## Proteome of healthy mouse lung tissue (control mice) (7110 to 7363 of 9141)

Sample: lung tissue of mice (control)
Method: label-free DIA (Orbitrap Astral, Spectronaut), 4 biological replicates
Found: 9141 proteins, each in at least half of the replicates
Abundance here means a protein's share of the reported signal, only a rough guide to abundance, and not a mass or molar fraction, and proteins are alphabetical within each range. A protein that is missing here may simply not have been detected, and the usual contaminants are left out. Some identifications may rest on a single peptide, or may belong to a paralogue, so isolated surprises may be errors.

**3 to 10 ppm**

| gene | protein id | protein name |
| --- | --- | --- |
| Abca2 | P41234 | ATP-binding cassette sub-family A member 2 |
| Acer2 | Q8VD53 | Alkaline ceramidase 2 |
| Adck5 | Q80V03 | Uncharacterized aarF domain-containing protein kinase 5 |
| Aff1 | O88573 | AF4/FMR2 family member 1 |
| Ajuba | Q91XC0 | LIM domain-containing protein ajuba |
| Ankrd49 | Q8VE42 | Ankyrin repeat domain-containing protein 49 |
| Aqp4 | P55088 | Aquaporin-4 |
| Arg1 | Q61176 | Arginase-1 |
| Arhgap28 | Q8BN58 | Rho GTPase-activating protein 28 |
| Arih2 | Q9Z1K6 | E3 ubiquitin-protein ligase ARIH2 |
| Armt1 | A6H630 | Damage-control phosphatase ARMT1 |
| Baz1a | O88379 | Bromodomain adjacent to zinc finger domain protein 1A |
| Bbs7 | Q8K2G4 | BBSome complex member BBS7 |
| Bmp6 | P20722 | Bone morphogenetic protein 6 |
| Bmx | P97504 | Cytoplasmic tyrosine-protein kinase BMX |
| Brms1l | Q3U1T3 | Breast cancer metastasis-suppressor 1-like protein |
| Btrc | Q3ULA2 | F-box/WD repeat-containing protein 1A |
| Cacna1c | Q01815 | Voltage-dependent L-type calcium channel subunit alpha-1C |
| Camsap1 | A2AHC3 | Calmodulin-regulated spectrin-associated protein 1 |
| Card9 | A2AIV8 | Caspase recruitment domain-containing protein 9 |
| Ccdc120 | A2AEV7 | Coiled-coil domain-containing protein 120 |
| Ccdc13 | D3YV10 | Coiled-coil domain-containing protein 13 |
| Ccdc157 | Q5SPX1 | Coiled-coil domain-containing protein 157 |
| Ccdc181 | Q80ZU5 | Coiled-coil domain-containing protein 181 |
| Ccdc80 | Q8R2G6 | Coiled-coil domain-containing protein 80 |
| Ccdc85c | E9Q6B2 | Coiled-coil domain-containing protein 85C |
| Ccdc9b | A3KGF9 | Coiled-coil domain-containing protein 9B |
| Ccl9 | P51670 | C-C motif chemokine 9 |
| Ccm2l | Q8VCC6 | Cerebral cavernous malformations 2 protein-like |
| Cd59a | O55186 | CD59A glycoprotein |
| Cdc26 | Q99JP4 | Anaphase-promoting complex subunit CDC26 |
| Cdyl | Q9WTK2 | Chromodomain Y-like protein |
| Cep128 | Q8BI22 | Centrosomal protein of 128 kDa |
| Cep95 | Q8BVV7 | Centrosomal protein of 95 kDa |
| Cfap45 | Q9D9U9 | Cilia- and flagella-associated protein 45 |
| Chac2 | Q9CQG1 | Putative glutathione-specific gamma-glutamylcyclotransferase 2 |
| Chst15 | Q91XQ5 | Carbohydrate sulfotransferase 15 |
| Ciao3 | Q7TMW6 | Cytosolic iron-sulfur assembly component 3 |
| Clec18a | Q7TSQ1 | C-type lectin domain family 18 member A |
| Cnih1 | O35372 | Protein cornichon homolog 1 |
| Crtc1 | Q68ED7 | CREB-regulated transcription coactivator 1 |
| Ctso | Q8BM88 | Cathepsin O |
| Ctu1 | Q99J10 | Cytoplasmic tRNA 2-thiolation protein 1 |
| Cyp2j6 | O54750 | Cytochrome P450 2J6 |
| Dach1 | Q9QYB2 | Dachshund homolog 1 |
| Dars2 | Q8BIP0 | Aspartate--tRNA ligase, mitochondrial |
| Dcun1d2 | Q8BZJ7 | DCN1-like protein 2 |
| Ddr1 | Q03146 | Epithelial discoidin domain-containing receptor 1 |
| Dennd11 | Q3UHG7 | DENN domain-containing protein 11 |
| Dennd1c | Q8CFK6 | DENN domain-containing protein 1C |
| Dennd2d | Q91VV4 | DENN domain-containing protein 2D |
| Diras1 | Q91Z61 | GTP-binding protein Di-Ras1 |
| Dmwd | Q08274 | Dystrophia myotonica WD repeat-containing protein |
| Dnaaf9 | Q7TT23 | Dynein axonemal assembly factor 9 |
| Dnai2 | A2AC93 | Dynein axonemal intermediate chain 2 |
| Dnajb5 | O89114 | DnaJ homolog subfamily B member 5 |
| Dnajc21 | E9Q8D0 | DnaJ homolog subfamily C member 21 |
| Dnajc25 | A2ALW5 | DnaJ homolog subfamily C member 25 |
| Dnali1 | Q8BVN8 | Axonemal dynein light intermediate polypeptide 1 |
| Dnase1l1 | Q9D7J6 | Deoxyribonuclease-1-like 1 |
| Dop1a | Q8BL99 | Protein DOP1A |
| Dram2 | Q9CR48 | DNA damage-regulated autophagy modulator protein 2 |
| Dynlt4 | Q8CDY7 | Dynein light chain Tctex-type 4 |
| Dyrk1b | Q9Z188 | Dual specificity tyrosine-phosphorylation-regulated kinase 1B |
| Eola1 | Q9D1F3 | Protein EOLA1 |
| Ercc5 | P35689 | DNA excision repair protein ERCC-5 |
| Erich3 | F6QRE9 | Glutamate rich 3 |
| Eva1a | Q91WM6 | Protein eva-1 homolog A |
| Fam168a | Q8BGZ2 | Protein FAM168A |
| Fcgr3 | P08508 | Low affinity immunoglobulin gamma Fc region receptor III |
| Fchsd1 | Q6PFY1 | F-BAR and double SH3 domains protein 1 |
| Fchsd2 | Q3USJ8 | F-BAR and double SH3 domains protein 2 |
| Frem1 | Q684R7 | FRAS1-related extracellular matrix protein 1 |
| Fxyd5 | P97808 | FXYD domain-containing ion transport regulator 5 |
| Gata6 | Q61169 | Transcription factor GATA-6 |
| Gch1 | Q05915 | GTP cyclohydrolase 1 |
| Gem | P55041 | GTP-binding protein GEM |
| Gkap1 | Q9JMB0 | G kinase-anchoring protein 1 |
| Gnl3l | Q6PGG6 | Guanine nucleotide-binding protein-like 3-like protein |
| Gnmt | Q9QXF8 | Glycine N-methyltransferase |
| Gnptg | Q6S5C2 | N-acetylglucosamine-1-phosphotransferase subunit gamma |
| Golga1 | Q9CW79 | Golgin subfamily A member 1 |
| Gpr89 | Q8BS95 | Golgi pH regulator |
| Haus5 | Q9D786 | HAUS augmin-like complex subunit 5 |
| Haus7 | Q8BKT8 | HAUS augmin-like complex subunit 7 |
| Hdac4 | Q6NZM9 | Histone deacetylase 4 |
| Hecw2 | Q6I6G8 | E3 ubiquitin-protein ligase HECW2 |
| Hfm1 | D3Z4R1 | Probable ATP-dependent DNA helicase HFM1 |
| Hgh1 | Q8C3I8 | Protein HGH1 homolog |
| Hic2 | Q9JLZ6 | Hypermethylated in cancer 2 protein |
| Hmg20a | Q9DC33 | High mobility group protein 20A |
| Ifi204 | P0DOV2 | Interferon-activable protein 204 |
| Il18bp | Q9Z0M9 | Interleukin-18-binding protein |
| Ints2 | Q80UK8 | Integrator complex subunit 2 |
| Ip6k1 | Q6PD10 | Inositol hexakisphosphate kinase 1 |
| Irak3 | Q8K4B2 | Interleukin-1 receptor-associated kinase 3 |
| Isoc2b | Q9DCC7 | Isochorismatase domain-containing protein 2B |
| Itpk1 | Q8BYN3 | Inositol-tetrakisphosphate 1-kinase |
| Itprid2 | Q922B9 | Protein ITPRID2 |
| Jun | P05627 | Transcription factor Jun |
| Kank1 | E9Q238 | KN motif and ankyrin repeat domains 1 |
| Katnal1 | Q8K0T4 | Katanin p60 ATPase-containing subunit A-like 1 |
| Kdf1 | A2A9F4 | Keratinocyte differentiation factor 1 |
| Kif16b | B1AVY7 | Kinesin-like protein KIF16B |
| Klc3 | Q91W40 | Kinesin light chain 3 |
| Klhl22 | Q99JN2 | Kelch-like protein 22 |
| Klhl25 | Q8R2P1 | Kelch-like protein 25 |
| Klhl42 | Q8BFQ9 | Kelch-like protein 42 |
| Lamc3 | Q9R0B6 | Laminin subunit gamma-3 |
| Leprotl1 | Q9CQ74 | Leptin receptor overlapping transcript-like 1 |
| Limk2 | O54785 | LIM domain kinase 2 |
| Lipf | Q9CPP7 | Gastric triacylglycerol lipase |
| Lipt2 | Q9D009 | Octanoyl-[acyl-carrier-protein]:protein N-octanoyltransferase LIPT2, mitochondrial |
| Lrp10 | Q7TQH7 | Low-density lipoprotein receptor-related protein 10 |
| Lrp5 | Q91VN0 | Low-density lipoprotein receptor-related protein 5 |
| Lurap1l | Q8K2P1 | Leucine rich adaptor protein 1-like |
| Lysmd1 | Q9D0E3 | LysM and putative peptidoglycan-binding domain-containing protein 1 |
| Madd | Q80U28 | MAP kinase-activating death domain protein |
| Map2 | P20357 | Microtubule-associated protein 2 |
| Mapk11 | Q9WUI1 | Mitogen-activated protein kinase 11 |
| Mapkap1 | Q8BKH7 | Target of rapamycin complex 2 subunit MAPKAP1 |
| Med19 | Q8C1S0 | Mediator of RNA polymerase II transcription subunit 19 |
| Med21 | Q9CQ39 | Mediator of RNA polymerase II transcription subunit 21 |
| Med24 | Q99K74 | Mediator of RNA polymerase II transcription subunit 24 |
| Meox1 | P32442 | Homeobox protein MOX-1 |
| Mettl15 | Q9DCL4 | 12S rRNA N(4)-cytidine methyltransferase METTL15 |
| Mib2 | Q8R516 | E3 ubiquitin-protein ligase MIB2 |
| Mief1 | Q8BGV8 | Mitochondrial dynamics protein MID51 |
| Mknk1 | O08605 | MAP kinase-interacting serine/threonine-protein kinase 1 |
| Mlkl | Q9D2Y4 | Mixed lineage kinase domain-like protein |
| Mon1b | Q8BMQ8 | Vacuolar fusion protein MON1 homolog B |
| Mpv17l2 | Q8VIK2 | Mpv17-like protein 2 |
| Mrpl20 | Q9CQL4 | Large ribosomal subunit protein bL20m |
| Mrps14 | Q9CR88 | Small ribosomal subunit protein uS14m |
| Mrps18c | Q8R2L5 | Small ribosomal subunit protein bS18m |
| Msto1 | Q2YDW2 | Protein misato homolog 1 |
| Mylk3 | Q3UIZ8 | Myosin light chain kinase 3 |
| Ndc1 | Q8VCB1 | Nucleoporin NDC1 |
| Nefl | P08551 | Neurofilament light polypeptide |
| Nelfa | Q8BG30 | Negative elongation factor A |
| Nfrkb | Q6PIJ4 | Nuclear factor related to kappa-B-binding protein |
| Nfya | P23708 | Nuclear transcription factor Y subunit alpha |
| Nos1ap | Q9D3A8 | Carboxyl-terminal PDZ ligand of neuronal nitric oxide synthase protein |
| Nprl3 | Q8VIJ8 | GATOR1 complex protein NPRL3 |
| Nsmce2 | Q91VT1 | E3 SUMO-protein ligase NSE2 |
| Oasl2 | Q9Z2F2 | 2'-5'-oligoadenylate synthase-like protein 2 |
| Odad4 | Q9D4B2 | Outer dynein arm-docking complex subunit 4 |
| Ogg1 | O08760 | N-glycosylase/DNA lyase |
| Pdcd2 | P46718 | Programmed cell death protein 2 |
| Pdf | S4R2K0 | Peptide deformylase, mitochondrial |
| Pecr | Q99MZ7 | Peroxisomal trans-2-enoyl-CoA reductase |
| Peds1 | Q99LQ7 | Plasmanylethanolamine desaturase 1 |
| Pex11a | Q9Z211 | Peroxisomal membrane protein 11A |
| Phex | P70669 | Phosphate-regulating neutral endopeptidase PHEX |
| Phf10 | Q9D8M7 | PHD finger protein 10 |
| Phf23 | Q8BSN5 | PHD finger protein 23 |
| Phkg2 | Q9DB30 | Phosphorylase b kinase gamma catalytic chain, liver/testis isoform |
| Pigo | Q9JJI6 | GPI ethanolamine phosphate transferase 3, catalytic subunit |
| Pitpnm3 | Q3UHE1 | Membrane-associated phosphatidylinositol transfer protein 3 |
| Pla2g7 | Q60963 | Platelet-activating factor acetylhydrolase |
| Plcd3 | Q8K2J0 | 1-phosphatidylinositol 4,5-bisphosphate phosphodiesterase delta-3 |
| Plekhb2 | Q9QZC7 | Pleckstrin homology domain-containing family B member 2 |
| Plxdc1 | Q91ZV7 | Plexin domain-containing protein 1 |
| Pno1 | Q9CPS7 | RNA-binding protein PNO1 |
| Poglut2 | Q9JHP7 | Protein O-glucosyltransferase 2 |
| Polr1f | Q78WZ7 | DNA-directed RNA polymerase I subunit RPA43 |
| Ppm1l | Q8BHN0 | Protein phosphatase 1L |
| Ppp1r16b | Q8VHQ3 | Protein phosphatase 1 regulatory inhibitor subunit 16B |
| Prkrip1 | Q9CWV6 | PRKR-interacting protein 1 |
| Prmt7 | Q922X9 | Protein arginine N-methyltransferase 7 |
| Prrc2b | Q7TPM1 | Protein PRRC2B |
| Psd3 | Q2PFD7 | PH and SEC7 domain-containing protein 3 |
| Q922M7 | Q922M7 | Ashwin |
| Rapgef4 | Q9EQZ6 | Rap guanine nucleotide exchange factor 4 |
| Rasa2 | P58069 | Ras GTPase-activating protein 2 |
| Rbl2 | Q64700 | Retinoblastoma-like protein 2 |
| Rbm15b | Q6PHZ5 | Putative RNA-binding protein 15B |
| Rcan1 | Q9JHG6 | Calcipressin-1 |
| Rcbtb1 | Q6NXM2 | RCC1 and BTB domain-containing protein 1 |
| Rhbdd1 | Q8BHC7 | Rhomboid-related protein 4 |
| Rif1 | Q6PR54 | Telomere-associated protein RIF1 |
| Rnaseh1 | O70338 | Ribonuclease H1 |
| Ror2 | Q9Z138 | Tyrosine-protein kinase transmembrane receptor ROR2 |
| Rrp8 | Q9DB85 | Ribosomal RNA-processing protein 8 |
| Sav1 | Q8VEB2 | Protein salvador homolog 1 |
| Scai | Q8C8N2 | Protein SCAI |
| Scarf1 | Q5ND28 | Scavenger receptor class F member 1 |
| Scd2 | P13011 | Stearoyl-CoA desaturase 2 |
| Sema4b | Q62179 | Semaphorin-4B |
| Sik3 | Q6P4S6 | Serine/threonine-protein kinase SIK3 |
| Slc1a1 | P51906 | Excitatory amino acid transporter 3 |
| Slc22a3 | Q9WTW5 | Solute carrier family 22 member 3 |
| Slc36a4 | Q8CH36 | Neutral amino acid uniporter 4 |
| Slc50a1 | Q9CXK4 | Sugar transporter SWEET1 |
| Slc6a4 | Q60857 | Sodium-dependent serotonin transporter |
| Smagp | Q99KC7 | Small cell adhesion glycoprotein |
| Smarcad1 | Q04692 | SWI/SNF-related matrix-associated actin-dependent regulator of chromatin subfamily A containing DEAD/H box 1 |
| Smarcd1 | Q61466 | SWI/SNF-related matrix-associated actin-dependent regulator of chromatin subfamily D member 1 |
| Spats2 | Q8K1N4 | Spermatogenesis-associated serine-rich protein 2 |
| Ssna1 | Q9JJ94 | Microtubule nucleation factor SSNA1 |
| Stambpl1 | Q76N33 | AMSH-like protease |
| Stard3 | Q61542 | StAR-related lipid transfer protein 3 |
| Stard4 | Q99JV5 | StAR-related lipid transfer protein 4 |
| Sumf1 | Q8R0F3 | Formylglycine-generating enzyme |
| Surf2 | P09926 | Surfeit locus protein 2 |
| Syp | Q62277 | Synaptophysin |
| Taf13 | P61216 | Transcription initiation factor TFIID subunit 13 |
| Taf8 | Q9EQH4 | Transcription initiation factor TFIID subunit 8 |
| Tasp1 | Q8R1G1 | Threonine aspartase 1 |
| Tbc1d25 | A1A5B6 | TBC1 domain family member 25 |
| Tbl3 | Q8C4J7 | Transducin beta-like protein 3 |
| Tbpl1 | P62340 | TATA box-binding protein-like 1 |
| Tdrp | Q8C5P7 | Testis development-related protein |
| Thsd4 | Q3UTY6 | Thrombospondin type-1 domain-containing protein 4 |
| Tigar | Q8BZA9 | Fructose-2,6-bisphosphatase TIGAR |
| Timp2 | P25785 | Metalloproteinase inhibitor 2 |
| Tm7sf2 | Q71KT5 | Delta(14)-sterol reductase TM7SF2 |
| Tm7sf3 | Q9CRG1 | Transmembrane 7 superfamily member 3 |
| Tmem104 | Q3TB48 | Transmembrane protein 104 |
| Tmem147 | Q9CQG6 | BOS complex subunit TMEM147 |
| Tmem204 | Q7TQI0 | Transmembrane protein 204 |
| Tmem219 | Q9D123 | Insulin-like growth factor-binding protein 3 receptor |
| Tmem9b | Q9JJR8 | Transmembrane protein 9B |
| Tnfrsf1a | P25118 | Tumor necrosis factor receptor superfamily member 1A |
| Tpbg | Q9Z0L0 | Trophoblast glycoprotein |
| Trim36 | Q80WG7 | E3 ubiquitin-protein ligase Trim36 |
| Trim55 | G3X8Y1 | Tripartite motif-containing 55 |
| Ttc21a | Q8C0S4 | Tetratricopeptide repeat protein 21A |
| Ttc27 | Q8CD92 | Tetratricopeptide repeat protein 27 |
| Ube2f | Q9CY34 | NEDD8-conjugating enzyme UBE2F |
| Ube2j2 | Q6P073 | Ubiquitin-conjugating enzyme E2 J2 |
| Ubr7 | Q8BU04 | Putative E3 ubiquitin-protein ligase UBR7 |
| Ugt2b17 | P17717 | UDP-glucuronosyltransferase 2B17 |
| Uimc1 | Q5U5Q9 | BRCA1-A complex subunit RAP80 |
| Usp33 | Q8R5K2 | Ubiquitin carboxyl-terminal hydrolase 33 |
| Usp34 | Q6ZQ93 | Ubiquitin carboxyl-terminal hydrolase 34 |
| Vldlr | P98156 | Very low-density lipoprotein receptor |
| Vstm4 | T1NXB5 | V-set and transmembrane domain-containing protein 4 |
| Wdr12 | Q9JJA4 | Ribosome biogenesis protein WDR12 |
| Wdr3 | Q8BHB4 | WD repeat-containing protein 3 |
| Wdr46 | Q9Z0H1 | WD repeat-containing protein 46 |
| Wfdc1 | Q9ESH5 | WAP four-disulfide core domain protein 1 |
| Wrap73 | Q9JM98 | WD repeat-containing protein WRAP73 |
| Xiap | Q60989 | E3 ubiquitin-protein ligase XIAP |
| Xpa | Q64267 | DNA repair protein complementing XP-A cells homolog |
| Yeats4 | Q9CR11 | YEATS domain-containing protein 4 |
| Yipf2 | Q99LP8 | Protein YIPF2 |
| Ythdc1 | E9Q5K9 | YTH domain-containing protein 1 |
| Ythdc2 | B2RR83 | 3'-5' RNA helicase YTHDC2 |
| Zc3h12c | Q5DTV4 | Probable ribonuclease ZC3H12C |
| Zdhhc3 | Q8R173 | Palmitoyltransferase ZDHHC3 |
| Zmym2 | Q9CU65 | Zinc finger MYM-type protein 2 |
| Znf280d | Q68FE8 | Zinc finger protein 280D |
| Zscan26 | Q5RJ54 | Zinc finger and SCAN domain-containing protein 26 |